## TXNDC17, Thioredoxin domain-containing protein 17, Gallus gallus

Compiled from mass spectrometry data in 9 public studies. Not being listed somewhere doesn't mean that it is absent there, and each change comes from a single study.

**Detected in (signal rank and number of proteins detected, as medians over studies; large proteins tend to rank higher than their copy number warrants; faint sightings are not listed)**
* midbrain — #540 of 5800 (1 study)
* liver — #540 of 5300 (1 study)
* brain — #620 of 6300 (1 study)
* bursa of Fabricius (Gallus gallus with Reticuloendotheliosis virus) — #800 of 5600 (1 study)
* chondrogenic micromass culture — #830 of 5900 (1 study)
* skeletal muscle — #620 of 1000 (1 study)
* DT40 cells — #2200 of 5100 (2 studies, 1800 to 2600)

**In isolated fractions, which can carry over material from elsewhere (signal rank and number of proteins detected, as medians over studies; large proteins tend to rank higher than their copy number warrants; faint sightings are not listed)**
* DT40 cells, chromatin — #1200 of 5700 (1 study)

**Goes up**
* chondrogenic micromass cultures from chicken embryonic limb bud chondroprogenitor cells | day 15 vs day 1 of chondrogenic culture | 2.5x (n=3)
* chondrogenic micromass cultures from chicken embryonic limb bud chondroprogenitor cells | day 6 vs day 1 of chondrogenic culture | 2x (n=3)

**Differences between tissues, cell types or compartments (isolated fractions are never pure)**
* Gallus gallus embryo cells | migrasomes (collagen) vs cell body | 1.8x lower (n=3)
* Gallus gallus embryo cells | migrasomes (trypsin) vs cell body | 1.9x lower (n=2)